Chlamydomonas reinhardtii Chlorophyll a-b binding protein, chloroplastic (LhcII-3)

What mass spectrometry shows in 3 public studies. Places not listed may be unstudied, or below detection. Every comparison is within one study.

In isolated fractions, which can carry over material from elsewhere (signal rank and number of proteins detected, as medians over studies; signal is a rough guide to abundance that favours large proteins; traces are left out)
chloroplasts, thylakoid membranes; rank 3 of 380 (1 study)
cultured cells, thylakoids; rank 25 of 2200 (1 study)
cultured cells, membranes; rank 140 of 1800 (1 study)

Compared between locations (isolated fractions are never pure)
chloroplast membrane fractions from Chlamydomonas reinhardtii cells | low-density membrane vs thylakoid membrane | 73× lower (n=2)